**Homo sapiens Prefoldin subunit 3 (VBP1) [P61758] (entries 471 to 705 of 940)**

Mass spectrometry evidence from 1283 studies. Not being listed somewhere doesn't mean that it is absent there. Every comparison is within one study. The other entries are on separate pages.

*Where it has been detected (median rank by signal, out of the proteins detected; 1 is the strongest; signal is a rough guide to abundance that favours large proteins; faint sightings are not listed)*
midbrain organoids: #1400 of 4400 (2 studies)
microglia: #1800 of 7200 (1 study)
SK-MEL-28 cells: #1800 of 7000 (2 studies, 1800 to 1900)
astrocytes (Homo sapiens with Severe acute respiratory syndrome coronavirus 2): #1600 of 5600 (1 study)
skeletal muscle fibers: #1000 of 2300 (4 studies, 590 to 1400)
myoblasts: #1100 of 2700 (2 studies)
kidney organoids: #1400 of 3800 (2 studies, 810 to 1900)
intestinal epithelial cell monolayers: #1600 of 5500 (1 study)
HaCaT cells: #1300 of 3200 (8 studies, middle half 640 to 1800)
hippocampus: #1400 of 4100 (4 studies, 1100 to 2100)
iPSC-derived neural stem cells (Homo sapiens with Dengue virus): #860 of 1500 (1 study)
urothelial tumoroids: #1400 of 3800 (1 study)
THP-1 cells (Homo sapiens with Mycobacterium marinum): #1200 of 3100 (1 study)
heart: #1200 of 3100 (4 studies, 660 to 2400)
SCC61 cells: #1300 of 3300 (1 study)
iPSC-derived microglia: #1800 of 6700 (2 studies, 1600 to 2100)
bronchial epithelial cells (Homo sapiens with Severe acute respiratory syndrome-related coronavirus): #1600 of 5400 (1 study)
dentate gyrus: #1600 of 4900 (1 study)
aortic smooth muscle cells: #1600 of 5300 (1 study)
THP-1 cells (Homo sapiens with Semliki Forest virus): #1600 of 4900 (1 study)
MO3.13 cells: #1000 of 2000 (3 studies, 930 to 1100)
Caco-2 cells: #1500 of 4500 (7 studies, 540 to 3000)
adrenal medulla: #1100 of 2400 (1 study)
KYSE-270 cells: #2000 of 8300 (1 study)
UMRC-2 cells: #1100 of 2400 (1 study)
CD4+ CAR-T cells: #1600 of 5100 (1 study)
exocrine pancreas: #1900 of 6700 (1 study)
WPMY-1 cells: #1300 of 3100 (1 study)
choroid plexus organoids: #1800 of 6300 (1 study)
medulla oblongata: #1200 of 2900 (1 study)
middle temporal gyrus: #1300 of 3200 (1 study)
astrocytes (Homo sapiens with Human immunodeficiency virus 1 with Severe acute respiratory syndrome coronavirus 2): #1700 of 5600 (1 study)
colon organoids: #2000 of 7500 (1 study)
platelets: #1400 of 3800 (2 studies, 960 to 1900)
C1R cells: #1100 of 2200 (1 study)
vertebra: #1700 of 5700 (1 study)
sensorimotor cortex: #1300 of 3200 (1 study)
LM3 cells: #1700 of 5300 (1 study)
bronchial epithelial cells (Homo sapiens with Severe acute respiratory syndrome coronavirus 2): #1700 of 5400 (1 study)
blood platelets: #1200 of 2600 (4 studies, 930 to 1300)
interventricular septum: #1700 of 5400 (1 study)
bronchial epithelial cells: #1400 of 3600 (2 studies, 1200 to 1600)
paraganglioma: #1400 of 3500 (1 study)
brown adipocytes: #1300 of 3100 (1 study)
skin: #1500 of 4100 (6 studies, 1200 to 2400)
menstrual blood-derived mesenchymal stem cells: #830 of 1300 (1 study)
pheochromocytoma cells: #1400 of 3600 (1 study)
ECRF24 cells: #1300 of 3300 (1 study)
RMG-1 cells: #1200 of 2500 (1 study)
HPAC cells: #1200 of 2400 (3 studies, 920 to 1900)
colorectal tumor: #1700 of 5100 (4 studies, 1600 to 2200)
C-28/I2 cells: #1500 of 3800 (1 study)
neutrophils: #1300 of 2900 (5 studies, 330 to 2000)
subcutaneous adipose tissue: #1400 of 3600 (2 studies, 1000 to 1800)
monocyte-derived mature dendritic cells (Homo sapiens with Human alphaherpesvirus 1): #1500 of 3900 (1 study)
LOUCY cells: #1400 of 3600 (1 study)
pancreatic neuroendocrine neoplasm: #2000 of 7000 (1 study)
ovarian tumor: #2000 of 7300 (3 studies, 1500 to 2200)
KURAMOCHI cells: #1700 of 5100 (1 study)
epidermal keratinocytes: #860 of 1300 (1 study)
brain: #1600 of 4700 (5 studies, 990 to 2100)
cerebellum: #1400 of 3500 (4 studies, 1400 to 2100)
monocyte-derived mature dendritic cells: #1500 of 3900 (1 study)
MDA-MB-415 cells: #1500 of 4000 (1 study)
LS174T cells: #1600 of 4700 (2 studies, 1400 to 1900)
monocytes: #1400 of 3400 (2 studies, 1300 to 1500)
HPB-ALL cells: #1400 of 3200 (1 study)
lung: #1700 of 5300 (4 studies, 1500 to 1900)
fibroblasts: #1800 of 5700 (6 studies, 870 to 2900)
aortic valve: #1500 of 3800 (1 study)
IMR-90 cells: #2100 of 7500 (1 study)
granulosa cells: #1500 of 4000 (4 studies, 1200 to 1800)
HBEC3-KT cells: #1700 of 4600 (1 study)
occipital artery: #1600 of 4200 (1 study)
circulating osteoprogenitor cells: #1300 of 2900 (1 study)
H4 cells: #1800 of 5100 (1 study)
proximal tubular epithelial cells: #2000 of 6400 (1 study)
kidney tubulointerstitium: #2000 of 6800 (1 study)
iPSC-derived neural stem cells: #950 of 1500 (1 study)
hCMEC/D3 cells: #1800 of 5500 (2 studies, 1700 to 2000)
SK-N-SH cells (Homo sapiens with Japanese encephalitis virus): #1400 of 3200 (1 study)
trigeminal ganglion: #1200 of 2300 (1 study)
mature monocyte-derived dendritic cells (Homo sapiens with human herpesvirus 2): #1500 of 3800 (1 study)
HT-1080 cells: #1700 of 5000 (5 studies, 730 to 2500)
skeletal muscle: #1300 of 2700 (11 studies, middle half 1100 to 1800)
ChiPS4 cells: #1500 of 3900 (1 study)
neural stem cell spheroids: #1300 of 2600 (1 study)
perirhinal cortex: #1700 of 4900 (1 study)
mature monocyte-derived dendritic cells (Homo sapiens with human herpesvirus 1): #1500 of 3800 (1 study)
tear fluid: #1400 of 3100 (4 studies, 1000 to 1900)
substantia nigra: #1800 of 5000 (2 studies, 1600 to 1900)
glioblastoma stem cells: #1500 of 3400 (1 study)
C3A cells: #1500 of 3400 (1 study)
SK-N-SH cells (Homo sapiens with West Nile virus): #1400 of 3200 (1 study)
VCaP cells: #2000 of 6300 (2 studies, 1800 to 2100)
monocyte-derived mature dendritic cells (Homo sapiens with Human alphaherpesvirus 2): #1600 of 3900 (1 study)
HCC1937 cells: #1600 of 4100 (1 study)
Huh7 cells (Homo sapiens with Zika virus): #1100 of 1800 (1 study)
jejunal enteroids: #2100 of 6700 (1 study)
Patu-T cells: #1300 of 2800 (1 study)
OV231 cells: #2100 of 7200 (1 study)
DKFZ-BT66 cells: #1900 of 5700 (1 study)
olfactory bulb: #1300 of 2700 (1 study)
CCRF-CEM cells: #1500 of 3600 (1 study)
epidermis of skin equivalent: #1500 of 3700 (1 study)
SW1463 cells: #2400 of 8600 (1 study)
WM-266-4 cells: #1300 of 2500 (1 study)
Hs 578T cells: #1900 of 5600 (2 studies, 1700 to 2100)
ERα-CALUX cells: #1800 of 4700 (1 study)
liver metastasis: #2100 of 7000 (1 study)
dental pulp stem cells: #1700 of 4400 (1 study)
BT40 cells: #1700 of 4600 (1 study)
Huh7 cells (Homo sapiens with Poliovirus): #1100 of 1800 (1 study)
ascending colon: #1200 of 2300 (1 study)
SK-N-SH cells: #1500 of 3300 (1 study)
92-1 cells: #1400 of 2900 (1 study)
foreskin fibroblasts: #1400 of 3000 (3 studies, 580 to 1500)
high-grade glioma: #1600 of 3500 (2 studies, 1300 to 1800)
HFFF-TERT fibroblasts (Homo sapiens with human cytomegalovirus): #2000 of 5800 (1 study)
RPTEC/TERT1 cells: #1700 of 4000 (1 study)
iPSC-derived cardiac cells: #2200 of 6800 (1 study)
pancreatic stellate cells: #1400 of 2600 (2 studies, 570 to 2200)
type 1 skeletal muscle fibers: #1200 of 1900 (1 study)
alveolar type 2 epithelial cells: #1400 of 2600 (1 study)
prostate cancer organoids: #2200 of 7100 (1 study)
SW48 cells: #1600 of 3400 (1 study)
mature monocyte-derived dendritic cells: #1600 of 3800 (1 study)
prostate tumor xenograft: #1000 of 1500 (1 study)
entorhinal cortex: #1900 of 4800 (1 study)
temporal artery: #1700 of 4200 (1 study)
iPSC-derived podocytes: #1600 of 3400 (1 study)
ACHN cells: #1600 of 3400 (1 study)
femoral artery: #1600 of 3600 (1 study)
naive T cells: #2000 of 5400 (1 study)
lung tumor: #1900 of 4700 (3 studies, 1300 to 3100)
CD34+ hematopoietic stem/progenitor cells: #2300 of 7000 (1 study)
RERF-LC-KJ cells: #1600 of 3300 (1 study)
hESC-derived organoids: #2300 of 7200 (1 study)
occipital cortex: #1700 of 3800 (1 study)
CaOV3 cells: #1900 of 5000 (1 study)
visceral adipose tissue: #1100 of 1600 (1 study)
peripheral blood leukemia cells: #2100 of 5600 (3 studies, 1900 to 2300)
urinary bladder: #1900 of 4600 (1 study)
endothelial cells: #1800 of 4300 (1 study)
pancreas: #1800 of 4400 (4 studies, 1600 to 3600)
memory T cells: #2100 of 5500 (1 study)
adipocytes: #1700 of 3700 (2 studies, 1400 to 2000)
KARPAS-45 cells: #1600 of 3400 (1 study)
thymus: #1500 of 3100 (1 study)
anterior lens capsule: #2100 of 5500 (1 study)
conventional CD4+ T cells: #1500 of 3000 (1 study)
chronic lymphocytic leukemia cells: #1800 of 4000 (2 studies, 1500 to 2000)
Huh7 cells (Homo sapiens with Dengue virus): #1200 of 1800 (1 study)
bone marrow stromal stem cells: #1700 of 3700 (1 study)
pancreatic islets: #1900 of 4700 (3 studies, 1800 to 2100)
neuroepithelial stem cells: #1600 of 3200 (1 study)
colon: #1900 of 4400 (5 studies, 1600 to 2500)
MOLT-16 cells: #1600 of 3400 (1 study)
HSB-2 cells: #1600 of 3300 (1 study)
P12-ICHIKAWA cells: #1600 of 3300 (1 study)
triple-negative breast cancer cells: #1300 of 2300 (1 study)
astrocytes: #2000 of 4800 (2 studies, 1900 to 2000)
NCI-H292 cells: #1300 of 2000 (1 study)
CHLA-266 cells: #1500 of 2700 (1 study)
H1688 cells: #1300 of 2200 (1 study)
brain microvascular endothelial cells: #2000 of 5100 (4 studies, 1800 to 2300)
CA1 region of hippocampus: #2100 of 5300 (1 study)
HMEC-1 cells: #1600 of 3300 (1 study)
type 2 skeletal muscle fibers: #1200 of 1900 (1 study)
thyroid gland: #1800 of 4000 (1 study)
skin-derived mast cells: #1800 of 4100 (1 study)
regulatory T cells: #1600 of 3100 (1 study)
parietal cortex: #1700 of 3700 (1 study)
MUTZ-3 cells: #1900 of 4200 (1 study)
cardiac fibroblasts: #1600 of 3200 (2 studies, 1500 to 1700)
AML blasts: #2000 of 5000 (1 study)
induced hepatocytes: #2200 of 5900 (1 study)
OE33 cells: #2100 of 5500 (1 study)
UPMD2 cells: #1600 of 3200 (1 study)
HepaRG cells: #1400 of 2400 (1 study)
kidney: #1700 of 3600 (6 studies, 990 to 2700)
intestinal organoid monolayers (Homo sapiens with microbial community): #2300 of 6300 (1 study)
iPSC-derived astrocytes: #2400 of 6900 (3 studies, 1100 to 2500)
cultured breast cell line: #2400 of 6900 (1 study)
iPSC-derived cardioids: #2000 of 4600 (1 study)
skeletal muscle myotubes: #1700 of 3600 (1 study)
keratinocytes: #1900 of 4100 (6 studies, 1000 to 2300)
PEER cells: #1700 of 3400 (1 study)
hTERT-BJ-5ta fibroblasts: #1400 of 2300 (1 study)
CD34+ bone marrow cells: #1900 of 4100 (1 study)
activated CD4+ T cells: #1800 of 3400 (1 study)
nasal mucosa: #1900 of 4000 (1 study)
Tig120 fibroblasts: #1800 of 3500 (1 study)
LGG275 astrocytoma cells: #2200 of 5300 (1 study)
ovary: #1800 of 3600 (2 studies, 1500 to 2100)
melanoma tumor: #1600 of 2700 (1 study)
monocyte-derived macrophages: #2300 of 5700 (6 studies, 1900 to 2500)
right atrial appendage: #1900 of 3900 (1 study)
blood neutrophils: #1900 of 4000 (7 studies, 710 to 2400)
peripheral blood AML blasts: #2300 of 5500 (1 study)
limbal epithelial stem cells: #2000 of 4100 (1 study)
induced regulatory T cells: #1800 of 3500 (1 study)
PEO1 cells: #2500 of 6300 (1 study)
patient-derived tumoroids: #2500 of 6600 (1 study)
colon mucosa: #2000 of 4200 (3 studies, 1900 to 2000)
esophageal epithelium: #1600 of 2500 (1 study)
melanoma: #2700 of 7300 (3 studies, 600 to 3200)
skin mast cells: #1700 of 2900 (1 study)
transplanted colon organoids: #2200 of 4700 (1 study)
skull: #2100 of 4200 (2 studies, 1900 to 2200)
iPSC-derived macrophages: #2200 of 4500 (4 studies, 1900 to 2500)
bile duct: #2200 of 4600 (1 study)
cervical squamous cell carcinoma cells: #2600 of 6300 (1 study)
enteroids: #2600 of 6300 (1 study)
metastatic pancreatic ductal adenocarcinoma tumor: #2700 of 7000 (1 study)
nasal epithelium ALI culture: #2100 of 4300 (1 study)
cortical plate: #1600 of 2600 (1 study)
esophagus: #2500 of 5800 (3 studies, 2100 to 2600)
OCI cells: #1700 of 2900 (1 study)
CD3+ T cells: #1800 of 3100 (1 study)
H1944 cells: #1700 of 2700 (1 study)
primary hepatocytes: #2400 of 5400 (2 studies, 2300 to 2500)
nasal epithelium ALI culture (Homo sapiens with Severe acute respiratory syndrome coronavirus 2): #2100 of 4300 (1 study)
breast tumor: #2100 of 4100 (5 studies, 1200 to 2200)
NUGC cells: #1600 of 2200 (1 study)
honeycomb cyst airway: #2000 of 3500 (1 study)
MKN cells: #1600 of 2200 (1 study)
temporal lobe: #2000 of 3800 (1 study)
pelvis: #2400 of 5400 (1 study)
temporal cortex: #2300 of 4800 (2 studies, 1800 to 2800)
kidney cortex: #2300 of 4600 (2 studies, 2000 to 2500)
bronchoalveolar lavage fluid: #1900 of 3200 (2 studies, 820 to 3000)
pancreatic stroma: #2400 of 5300 (1 study)
meibomian gland carcinoma cells: #2100 of 3800 (1 study)
cardiac microtissue: #1900 of 3300 (1 study)